== ADIPOR1, Adiponectin receptor protein 1, Homo sapiens ==

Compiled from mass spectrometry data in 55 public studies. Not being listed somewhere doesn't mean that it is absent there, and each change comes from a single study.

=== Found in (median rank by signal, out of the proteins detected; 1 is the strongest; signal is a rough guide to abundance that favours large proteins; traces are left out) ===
* HEK293 Flp-In cells  no. 2700 of 8400 (1 study)
* COR-L24 cells  no. 2700 of 8500 (1 study)
* LNCaP cells  no. 3400 of 8800 (1 study)
* NCI-H660 cells  no. 3800 of 9500 (1 study)
* pancreatic cancer cells  no. 3300 of 6300 (1 study)
* gastric cancer cell lines  no. 3900 of 7500 (1 study)
* HEK293T cells  no. 4200 of 8300 (4 studies, 3200 to 6300)
* Ewing sarcoma cells  no. 4200 of 7300 (1 study)
* mammary xenograft tumor (Homo sapiens with Mus musculus)  no. 4500 of 8300 (1 study)
* PC-3 cells  no. 4800 of 9000 (1 study)
* Flp-In 293 cells  no. 4500 of 7700 (1 study)
* HEK293 cells  no. 4600 of 7900 (4 studies, 3500 to 5000)
* cultured breast cell line  no. 4400 of 6900 (1 study)
* Flp-In T-REx 293 cells  no. 5000 of 8300 (1 study)
* KYSE-270 cells  no. 5000 of 8300 (1 study)
* MCF7 cells  no. 5000 of 7600 (2 studies, 4400 to 5600)
* A-498 cells  no. 5000 of 7400 (1 study)
* SU.86.86 cells  no. 5300 of 7900 (1 study)
* K562 cells  no. 5600 of 8100 (1 study)
* T-REx-293 cells  no. 6100 of 8900 (1 study)
* PSN1 cells  no. 6100 of 8900 (1 study)

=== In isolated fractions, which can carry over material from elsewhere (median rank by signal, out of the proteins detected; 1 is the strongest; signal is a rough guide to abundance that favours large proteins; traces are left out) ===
* K562 cells, lysosomal insoluble fraction  no. 550 of 3600 (1 study)
* HEK293T cells, lysosomes  no. 570 of 2600 (1 study)
* HEK293T cells, extracellular vesicles  no. 620 of 2500 (1 study)

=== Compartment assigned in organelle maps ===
* plasma membrane  Flp-In 293 cells, HEK293 cells, iNeurons, A549 cells
* Golgi apparatus, including endosome and lysosome (UniProt gives cell membrane)  U251 cells

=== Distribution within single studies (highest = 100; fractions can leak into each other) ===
* SK-BR-3 cells 100, HCC1569 cells 58, LCC2 cells 58, HCC1954 cells 51, down to HCC70 cells 36
* HCC1419 cells 100, T47D cells 57, MCF7 cells 37, MDA-MB-157 cells 31, down to CAL-51 cells 24
* REH cells 100, 697 cells 98, NALM-6 cells 89, COG-LL-317 cells 71, down to Kasumi-10 cells 24
* COR-L24 cells 100, KYSE-270 cells 21, SU.86.86 cells 16, TT cells 3

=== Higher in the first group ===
* human A673 Ewing sarcoma cells; 3D culture vs 2D adherent culture, control shGFP cells: 1.4× (n=3)
* human CHLA-10 Ewing sarcoma cells with doxycycline-inducible EWSR1-FLI1 shRNA; doxycycline-induced EWSR1-FLI1 knockdown vs untreated: 1.9× (n=3)
* human HEK293 cells; MFN2-FLAG re-expression vs MFN2 knockout: 1.7× (n=5)
* lysosomes purified from human HEK293T cells; LYSET knockout vs wild type: 6.2× (n=3)
* human HMC3 microglial cells; narciclasine (24 h) vs DMSO: 3.3× (n=3)
* human HMC3 microglial cells; Torin2 (24 h) vs DMSO: 2.6× (n=3)
* human HT-1080 fibrosarcoma cells; elesclomol with CuCl2 vs vehicle (DMSO): 1.5× (n=3)
* human HT-1080 fibrosarcoma cells; RSL3 vs vehicle (DMSO): 1.5× (n=3)
* human Huh7 hepatoma cells; 10 mM FAC vs untreated: 3.3× (n=4)
* human Huh7 hepatoma cells; 1 mM FAC with copper vs untreated: 1.5× (n=4)
* human Huh7 hepatoma cells; 10 mM FAC with copper vs untreated: 3.1× (n=4)
* human Ff-I01 iPSCs differentiated into hepatocyte-like cells in 2D culture; day 4 of differentiation vs day 0 iPSCs: 2.2× (n=2)
* human Ff-I01 iPSCs differentiated into hepatocyte-like cells in 2D culture; day 7 of differentiation vs day 0 iPSCs: 6.5× (n=3)
* human Ff-I01 iPSCs differentiated into hepatocyte-like cells in 2D culture; day 9 of differentiation vs day 0 iPSCs: 3.9× (n=3)
* human Ff-I01 iPSCs differentiated into hepatocyte-like cells in 2D culture; day 11 of differentiation vs day 0 iPSCs: 5.1× (n=3); this study has 3 more such comparisons
* chronically BRAF-inhibitor adapted human K029A melanoma cells; pitavastatin (24 h) vs DMSO, in LacZ-expressing cells: 1.4× (n=3)
* lysosomes isolated by Lyso-IP from human K562 CRISPRi cells (total lysosomal extract); MYLIP knockdown vs non-targeting control: 2× (n=3)
* lysosomes isolated by Lyso-IP from human K562 CRISPRi cells (total lysosomal extract); ATP6V1E1 knockdown vs non-targeting control: 3.2× (n=3)
* human LX2 hepatic stellate cells; 25% cell-free amniotic fluid vs none, both with TGFb: 2.1× (n=3)
* human MDA-MB-231 breast cancer cells; palbociclib (7 days) vs DMSO, in serum-containing medium: 1.3× (n=2)
* human OCI-Ly18 diffuse large B cell lymphoma cells; EZH2 inhibitor vs DMSO: 1.8× (n=4)
* human PaTu-8988T pancreatic cancer cells; 5 uM brequinar (24 h) vs DMSO: 1.9× (n=3)
* human SK-MEL-2 melanoma cells; CDS2 knockout vs control sgRNA: 1.7× (n=4)
* small extracellular vesicles from human triple-negative breast cancer cells; chloroquine vs untreated, both in MAP1LC3B knockout: 2.3× (n=2)

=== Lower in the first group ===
* human A431 epidermoid carcinoma cells; gefitinib (48 h) vs untreated, both with BCL6 siRNA: 1.3× (n=3)
* human HEK293 cells; MFN2 knockout vs wild type: 2× (n=5)
* human HEK cells with inducible His-tagged SPG7; doxycycline-induced SPG7 E409Q vs uninduced (DMSO): 4.1× (n=5)
* human HEK293T cells; MLN4924 (2 µM, 24 h) vs DMSO: 2.1× (n=3)
* human HepG2 hepatoma cells; acetaminophen vs DMSO vehicle: 1.9× (n=3)
* human HepG2 hepatoma cells; diclofenac vs DMSO vehicle: 2.3× (n=3)
* human MCF7 breast cancer cells; long-term estrogen-deprived (LTED) vs parental, both serum-starved and unstimulated: quantified only in parental 0 min (n=3)
* human MCF7 breast cancer cells; tamoxifen-resistant (TAMR) vs parental, both serum-starved and unstimulated: 2.3× (n=3)
* extracellular vesicles secreted by human MOLM-14 acute myeloid leukemia cells; 100 nM crenolanib vs DMSO control: 3.5× (n=3)
* extracellular vesicles secreted by human MOLM-14 acute myeloid leukemia cells; 10 nM crenolanib plus 50 nM HPI-1 vs DMSO control: 3.1× (n=3)
* human NCI-H1944 lung adenocarcinoma cells; IFN-γ (24 h) vs no IFN-γ, both with PTP4A1 siRNA: 1.3× (n=3)
* in vitro differentiated human SGBS adipocytes; 10 µM TBBPA vs DMSO (8 days): 2.6× (n=4)
* in vitro differentiated human SGBS adipocytes; 10 µM TCBPA vs DMSO (8 days): 1.9× (n=4)

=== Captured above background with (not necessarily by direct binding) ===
* streptavidin pull-downs of surface proximity-biotinylated proteins from human BLM melanoma cells; anti-PD-L1 proximity biotinylation pull-down vs IgG1 isotype control: 3× (n=3)
* streptavidin pull-downs from ER membrane fractions of human HEK293T cells treated with oleic acid; TurboID-TMEM120A vs TurboID-NES: quantified only in TMEM120A (n=3)